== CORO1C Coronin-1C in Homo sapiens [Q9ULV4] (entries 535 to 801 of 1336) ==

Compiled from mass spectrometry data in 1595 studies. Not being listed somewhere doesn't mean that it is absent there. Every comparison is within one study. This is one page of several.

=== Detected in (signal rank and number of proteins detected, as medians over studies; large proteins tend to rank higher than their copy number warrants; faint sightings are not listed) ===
• AGS cells [rank 810 of 5300 (3 studies, 750 to 930)]
• hematopoietic stem cells [rank 660 of 3500 (1 study)]
• T-ALL cells [rank 970 of 7500 (1 study)]
• urothelial tumoroids [rank 700 of 3800 (1 study)]
• NT2-D1 cells [rank 780 of 4800 (1 study)]
• HGEK-16 gingival keratinocytes (Homo sapiens with Aggregatibacter aphrophilus) [rank 650 of 3300 (1 study)]
• THP-1 cells (Homo sapiens with Semliki Forest virus) [rank 790 of 4900 (1 study)]
• Ishikawa cells [rank 830 of 5400 (2 studies, 800 to 860)]
• H1944 cells [rank 580 of 2700 (1 study)]
• HGEK-16 gingival keratinocytes (Homo sapiens with Aggregatibacter aphrophilus with Aggregatibacter actinomycetemcomitans) [rank 650 of 3300 (1 study)]
• melanoma tumor [rank 590 of 2700 (1 study)]
• olfactory mucosa [rank 660 of 3300 (1 study)]
• HGEK-16 gingival keratinocytes (Homo sapiens with Aggregatibacter actinomycetemcomitans) [rank 660 of 3300 (1 study)]
• H4 cells [rank 820 of 5100 (1 study)]
• sural nerve [rank 350 of 920 (1 study)]
• ovarian tumor [rank 990 of 7300 (3 studies, 890 to 2000)]
• HGEK-16 gingival keratinocytes [rank 650 of 3100 (1 study)]
• A549-ACE2 cells (Homo sapiens with Severe acute respiratory syndrome coronavirus 2) [rank 880 of 5700 (3 studies, 590 to 890)]
• blastocyst [rank 890 of 5800 (1 study)]
• amnion [rank 540 of 2100 (1 study)]
• MV4-11 cells [rank 940 of 6300 (6 studies, 590 to 1300)]
• pelvis bone marrow [rank 870 of 5500 (1 study)]
• KCNR cells [rank 1100 of 8700 (1 study)]
• OE33 cells [rank 800 of 4600 (2 studies, 520 to 1100)]
• blood plasma [rank 380 of 1000 (3 studies, 330 to 620)]
• A375R cells [rank 890 of 5600 (1 study)]
• kidney tubulointerstitium [rank 980 of 6800 (1 study)]
• ML-2 cells [rank 910 of 5800 (1 study)]
• mitral valve [rank 650 of 3000 (1 study)]
• cultured breast cell line [rank 1000 of 6900 (1 study)]
• RT-112 cells [rank 610 of 2600 (2 studies, 470 to 750)]
• LP-1 cells [rank 1100 of 8100 (1 study)]
• Jurkat cells [rank 960 of 6300 (16 studies, middle half 720 to 1100)]
• entorhinal cortex [rank 840 of 4800 (1 study)]
• pancreatic neuroendocrine neoplasm [rank 1000 of 7000 (1 study)]
• H460 cells [rank 840 of 4800 (2 studies, 820 to 850)]
• TEX cells [rank 1000 of 6800 (1 study)]
• A549-ACE2 cells [rank 920 of 5700 (3 studies, 570 to 1000)]
• KBM-7 cells [rank 1100 of 7500 (1 study)]
• MCF10A cells [rank 720 of 3400 (11 studies, middle half 550 to 840)]
• BxPC-3 cells [rank 710 of 3300 (3 studies, 710 to 780)]
• NCI-H660 cells [rank 1200 of 9500 (1 study)]
• AML cells [rank 940 of 5800 (4 studies, 860 to 1000)]
• liver metastasis [rank 1000 of 7000 (1 study)]
• skin [rank 690 of 3200 (12 studies, middle half 550 to 900)]
• lung [rank 690 of 3100 (11 studies, middle half 360 to 770)]
• SW48 cells [rank 720 of 3400 (1 study)]
• OCI-AML5 cells [rank 960 of 5900 (1 study)]
• chronic lymphocytic leukemia cells [rank 770 of 3800 (3 studies, 460 to 1100)]
• imBMEP-A cells [rank 740 of 3500 (1 study)]
• right atrium [rank 910 of 5200 (2 studies, 790 to 1000)]
• glioblastoma tumor [rank 700 of 3100 (1 study)]
• differentiated neural progenitor cells [rank 970 of 5900 (1 study)]
• MCF7-TR cells [rank 450 of 1300 (1 study)]
• NCI-H2030 cells [rank 940 of 5600 (2 studies, 660 to 1200)]
• NCI-H23 cells [rank 930 of 5400 (2 studies, 760 to 1100)]
• NIH:OVCAR-3 cells [rank 880 of 4900 (1 study)]
• hepatocyte spheroids [rank 710 of 3200 (3 studies, 700 to 960)]
• A2780 cells [rank 990 of 6100 (4 studies, 680 to 1400)]
• PL-21 cells [rank 960 of 5700 (1 study)]
• LM3 cells [rank 920 of 5300 (1 study)]
• OCI-AML2 cells [rank 920 of 5200 (2 studies, 680 to 1200)]
• brain [rank 850 of 4500 (4 studies, 490 to 1200)]
• NCM460 cells [rank 470 of 1300 (1 study)]
• cerebellum [rank 780 of 3700 (5 studies, 460 to 1300)]
• pancreatic cancer cells [rank 1000 of 6300 (3 studies, 940 to 1700)]
• MSTO-211H spheroids [rank 240 of 360 (1 study)]
• bone marrow [rank 800 of 3800 (2 studies)]
• AMO-1 cells [rank 810 of 3900 (2 studies, 580 to 1000)]
• EOL-1 cells [rank 990 of 5900 (1 study)]
• HaCaT cells [rank 620 of 2300 (10 studies, middle half 550 to 710)]
• SCaBER cells [rank 960 of 5400 (1 study)]
• mammary gland [rank 400 of 950 (1 study)]
• differentiated neurons [rank 740 of 3200 (1 study)]
• 1411H cells [rank 600 of 2100 (1 study)]
• bile [rank 590 of 2000 (2 studies, 530 to 660)]
• HEK293T cells [rank 960 of 5300 (45 studies, middle half 790 to 1200)]
• cerebral thrombus [rank 300 of 530 (1 study)]
• KURAMOCHI cells [rank 940 of 5100 (1 study)]
• cerebral cortex [rank 900 of 4600 (6 studies, 260 to 1200)]
• rectal cancer [rank 840 of 4000 (1 study)]
• pluripotent stem cells [rank 1000 of 5600 (1 study)]
• abdominal aorta [rank 330 of 600 (1 study)]
• pancreatic stroma [rank 600 of 2000 (1 study)]
• vertebra bone marrow [rank 990 of 5400 (1 study)]
• colon mucosa [rank 820 of 3700 (4 studies, 380 to 1000)]
• spinal cord [rank 390 of 820 (1 study)]
• premotor cortex [rank 820 of 3700 (1 study)]
• Capan-2 cells [rank 660 of 2400 (3 studies, 650 to 1800)]
• bone marrow plasma cells [rank 960 of 4900 (2 studies, 390 to 1500)]
• Hs 766T cells [rank 670 of 2400 (2 studies, 640 to 700)]
• stem cell-derived cerebral organoids [rank 1000 of 5600 (1 study)]
• dermal interstitial fluid [rank 500 of 1300 (1 study)]
• nasal mucosa [rank 870 of 4000 (1 study)]
• carotid artery [rank 650 of 2200 (1 study)]
• vertebra [rank 1100 of 5700 (1 study)]
• OPM-2 cells [rank 1300 of 8100 (1 study)]
• trophectoderm stem cells [rank 770 of 3000 (1 study)]
• Mono-Mac-6 cells [rank 1100 of 6000 (1 study)]
• white matter [rank 780 of 3100 (4 studies, 730 to 1100)]
• SU-DIPGXIII cells [rank 720 of 2600 (1 study)]
• gastric tumor tissue immune cells [rank 570 of 1600 (1 study)]
• HEK293T cells (Homo sapiens with Human immunodeficiency virus 2) [rank 400 of 820 (1 study)]
• alveolar type 2 epithelial cells [rank 720 of 2600 (1 study)]
• epithelial cells [rank 760 of 2900 (1 study)]
• MM6 cells [rank 1100 of 5900 (1 study)]
• ChiPS4 cells [rank 890 of 3900 (1 study)]
• visceral adipose tissue [rank 680 of 2300 (3 studies, 470 to 860)]
• CD4+CCR6+ T cells [rank 1000 of 5000 (1 study)]
• temporal cortex [rank 990 of 4800 (2 studies, 960 to 1000)]
• kidney cortex [rank 980 of 4600 (2 studies, 830 to 1100)]
• peripheral blood leukocytes [rank 910 of 4100 (1 study)]
• SUIT-2.028 cells [rank 600 of 1700 (1 study)]
• OCI cells [rank 770 of 2900 (1 study)]
• MCF-7 cells [rank 980 of 4600 (32 studies, middle half 780 to 1500)]
• breast [rank 740 of 2600 (5 studies, 510 to 1300)]
• BeWo b30 cells [rank 920 of 4000 (1 study)]
• iPSC-derived midbrain progenitor cells [rank 1200 of 6700 (1 study)]
• anterior lens capsule [rank 1100 of 5500 (1 study)]
• IGROV1 cells [rank 1000 of 5200 (1 study)]
• Kasumi-1 cells [rank 980 of 4500 (3 studies, 650 to 1100)]
• MKL-1 cells (Homo sapiens with Merkel cell polyomavirus) [rank 920 of 3900 (1 study)]
• primary hepatocytes [rank 1100 of 5400 (2 studies, 910 to 1200)]
• gingival epithelial cells [rank 500 of 1100 (1 study)]
• ileum [rank 880 of 3500 (1 study)]
• iPSC-derived cardiomyocytes [rank 1000 of 4600 (8 studies, middle half 790 to 1100)]
• tumor-associated macrophages [rank 1000 of 4700 (2 studies, 340 to 1700)]
• frontal cortex [rank 890 of 3500 (6 studies, 560 to 1300)]
• KM12SM cells [rank 1200 of 6700 (1 study)]
• HL-60 cells [rank 1100 of 5400 (5 studies, 570 to 1400)]
• LUHMES cells [rank 1000 of 4700 (2 studies, 830 to 1200)]
• cerebellar cortex [rank 510 of 1100 (2 studies, 320 to 700)]
• subcutaneous adipose tissue [rank 720 of 2200 (3 studies, 690 to 900)]
• CD8+ CAR-T cells [rank 1200 of 6400 (1 study)]
• gingiva [rank 580 of 1400 (1 study)]
• MAST109 cells [rank 1400 of 8700 (1 study)]
• PLB-985 cells [rank 1200 of 5900 (1 study)]
• colon organoids [rank 890 of 3300 (3 studies, 820 to 960)]
• KM12C cells [rank 1300 of 6800 (1 study)]
• blood [rank 900 of 3400 (1 study)]
• gingival crevicular fluid (Homo sapiens with microbial community) [rank 770 of 2500 (1 study)]
• TT cells [rank 1400 of 8100 (1 study)]
• pelvis [rank 1100 of 5400 (1 study)]
• pancreatic ductal adenocarcinoma cells [rank 590 of 1400 (1 study)]
• HFF cells infected with parasites (Toxoplasma gondii with Homo sapiens) [rank 990 of 4000 (1 study)]
• maternal-fetal contact region [rank 540 of 1200 (1 study)]
• ERα-CALUX cells [rank 1100 of 4700 (1 study)]
• distal colon [rank 620 of 1600 (1 study)]
• iPSC-derived podocytes [rank 910 of 3400 (1 study)]
• ABC-1 cells [rank 910 of 3300 (1 study)]
• Expi293F cells [rank 920 of 3400 (1 study)]
• proximal colon [rank 620 of 1600 (1 study)]
• middle temporal gyrus [rank 900 of 3200 (1 study)]
• Huh7 xenograft tumor (Homo sapiens with Mus musculus) [rank 1000 of 4400 (1 study)]
• colon cancer cells [rank 1200 of 6100 (1 study)]
• Mast97 cells [rank 1500 of 8700 (1 study)]
• C1R cells [rank 750 of 2200 (1 study)]
• naive pluripotent stem cells [rank 1000 of 4300 (1 study)]
• breast tumor [rank 970 of 3700 (8 studies, middle half 770 to 1200)]
• LNCaP AI cells [rank 1300 of 6700 (1 study)]
• OE19 cells [rank 920 of 3200 (1 study)]
• paraganglioma [rank 950 of 3500 (1 study)]
• OV231 cells [rank 1400 of 7200 (1 study)]
• bone marrow leukemic blasts [rank 760 of 2200 (1 study)]
• transplanted colon organoids [rank 1100 of 4700 (1 study)]
• T47D cells [rank 1100 of 4300 (8 studies, middle half 830 to 1500)]
• acute myeloid leukemia cells [rank 1100 of 4300 (1 study)]
• stratum corneum [rank 970 of 3500 (1 study)]
• metastatic tumor [rank 750 of 2100 (1 study)]
• epithelium overlying fibroblastic foci [rank 820 of 2500 (1 study)]
• skull bone marrow [rank 1100 of 4300 (1 study)]
• jejunal enteroids [rank 1400 of 6700 (1 study)]
• SeAx cells [rank 970 of 3500 (1 study)]
• OCI-AML3 cells [rank 1100 of 4300 (3 studies, 690 to 1200)]
• olfactory bulb [rank 910 of 3000 (2 studies, 880 to 940)]
• occipital artery [rank 1100 of 4200 (1 study)]
• MUTZ-3 cells [rank 1100 of 4200 (1 study)]
• epidermis of skin equivalent [rank 1000 of 3700 (1 study)]
• MKN45 cells [rank 830 of 2400 (1 study)]
• OMM2.3 cells [rank 960 of 3300 (1 study)]
• muscle-tendon tissue [rank 920 of 3000 (1 study)]
• OCI-Ly1 cells [rank 1500 of 7900 (1 study)]
• SupT1 cells [rank 810 of 2300 (1 study)]
• testis [rank 1100 of 3900 (2 studies, 1000 to 1100)]
• sensorimotor cortex [rank 970 of 3200 (1 study)]
• BT-20 cells [rank 1300 of 6000 (2 studies, 560 to 2100)]
• cardiac organoids [rank 1200 of 5200 (2 studies, 1100 to 1300)]
• liver [rank 1200 of 4800 (18 studies, middle half 970 to 1500)]
• amygdala [rank 710 of 1700 (1 study)]
• saliva [rank 590 of 1200 (1 study)]
• 22Rv1 cells [rank 1200 of 5100 (9 studies, middle half 710 to 1400)]
• intestine [rank 840 of 2400 (2 studies, 480 to 1200)]
• CD4+ T cells [rank 1500 of 7700 (3 studies, 200 to 2400)]
• Ramos cells [rank 1200 of 4500 (5 studies, 580 to 1200)]
• NCI-H929 cells [rank 1600 of 8500 (1 study)]
• ovarian carcinoma [rank 1200 of 4400 (1 study)]
• meningioma [rank 710 of 1600 (2 studies, 700 to 720)]
• HCC1937 cells [rank 1100 of 4100 (1 study)]
• brainstem [rank 1100 of 4000 (1 study)]
• terminal ileum [rank 700 of 1500 (1 study)]
• prefrontal cortex [rank 720 of 1600 (3 studies, 540 to 940)]
• NUGC cells [rank 850 of 2200 (1 study)]
• drain fluid [rank 690 of 1500 (1 study)]
• Caki-2 cells [rank 540 of 910 (1 study)]
• WaGa cells (Homo sapiens with Merkel cell polyomavirus) [rank 1200 of 4200 (1 study)]
• left atrial appendage [rank 860 of 2200 (1 study)]
• kidney [rank 1000 of 3200 (7 studies, 950 to 3100)]
• cardiac microtissue [rank 1100 of 3300 (1 study)]
• duodenum [rank 680 of 1300 (2 studies, 480 to 890)]
• myospheres [rank 930 of 2500 (1 study)]
• glomerulus [rank 810 of 1900 (3 studies, 730 to 1600)]
• pancreas [rank 1500 of 6200 (3 studies, 1000 to 2200)]
• SK-BR-3 cells [rank 1400 of 5600 (1 study)]
• pancreatic β-like cell spheroids [rank 920 of 2400 (1 study)]
• placenta [rank 750 of 1600 (3 studies, 290 to 890)]
• motor cortex [rank 1100 of 3000 (1 study)]
• ventricular zone [rank 970 of 2600 (1 study)]
• glomeruli [rank 1200 of 4000 (2 studies, 940 to 1500)]
• HCT-15 cells [rank 1500 of 5900 (2 studies, 500 to 2500)]
• ReN-derived astrocytes [rank 930 of 2300 (1 study)]
• temporal lobe [rank 1200 of 3800 (1 study)]
• MOLT-4 cells [rank 1500 of 5600 (2 studies, 930 to 2000)]
• occipital cortex [rank 1200 of 3800 (1 study)]
• MKN cells [rank 940 of 2200 (1 study)]
• substantia nigra [rank 1400 of 4800 (3 studies, 1100 to 1800)]
• adrenal gland [rank 1600 of 6300 (3 studies, 960 to 2000)]
• jejunal mucosa [rank 1600 of 6400 (1 study)]
• oral squamous cell carcinoma tissue [rank 830 of 1700 (1 study)]
• liver spheroids [rank 1200 of 3700 (2 studies, 900 to 1500)]
• iPSC-derived cardiomyocyte differentiation culture [rank 1300 of 4400 (1 study)]
• surgical drain fluid [rank 840 of 1700 (1 study)]
• nasal secretions [rank 760 of 1400 (1 study)]
• H4 neuroglioma cells [rank 1200 of 3500 (1 study)]
• NBL-S cells [rank 1300 of 3900 (1 study)]
• skull [rank 1400 of 4200 (2 studies, 1300 to 1400)]
• hepatocytes [rank 1200 of 3500 (7 studies, 940 to 1400)]
• craniopharyngioma [rank 1300 of 3600 (1 study)]
• colon goblet cells [rank 1700 of 6800 (1 study)]
• thyroid [rank 940 of 1900 (1 study)]
• BT-474 cells [rank 1600 of 5800 (4 studies, 1100 to 2100)]
• CaOV3 cells [rank 1500 of 5000 (1 study)]
• left ventricle [rank 1500 of 5000 (5 studies, 1200 to 2000)]
• saliva (microbial community with Homo sapiens) [rank 760 of 1200 (2 studies, 710 to 800)]
• SKM-1 cells [rank 1700 of 6000 (1 study)]
• prostate cancer organoids [rank 1800 of 7100 (1 study)]
• NCI-H292 cells [rank 980 of 2000 (1 study)]
• intracellular in epithelial cells (Pseudomonas aeruginosa with Homo sapiens) [rank 1400 of 4200 (1 study)]
• low-density neutrophils [rank 1200 of 3200 (1 study)]
• HEK293T cells (Homo sapiens with Severe acute respiratory syndrome coronavirus 2) [rank 1600 of 5200 (1 study)]
• stem cell-derived cardiomyocyte aggregates [rank 1400 of 4000 (1 study)]
• teratoma [rank 1300 of 3400 (1 study)]
• NLF cells [rank 1300 of 3600 (1 study)]
• HPAC cells [rank 1100 of 2400 (3 studies, 750 to 1100)]
• patient-derived tumoroids [rank 1800 of 6600 (1 study)]
• urine [rank 1100 of 2300 (1 study)]
• tonsil [rank 1300 of 3600 (2 studies, 1300 to 1400)]
• lymphoma cell lines [rank 2100 of 9100 (1 study)]
• exocrine pancreas parenchyma [rank 1100 of 2500 (1 study)]
• ACH-3P cells [rank 1200 of 2600 (1 study)]
• OVSAHO cells [rank 1600 of 5000 (1 study)]
• esophageal epithelium [rank 1100 of 2500 (1 study)]
• pancreatic islets [rank 1800 of 5800 (2 studies, 1500 to 2000)]
• PeTa cells [rank 1400 of 3700 (1 study)]
• germinal vesicle oocytes [rank 1800 of 6000 (1 study)]
• cervical squamous cell carcinoma cells [rank 1900 of 6300 (1 study)]
• SiHa cells [rank 880 of 1400 (1 study)]
• thyroid gland [rank 1500 of 4100 (2 studies, 1300 to 1700)]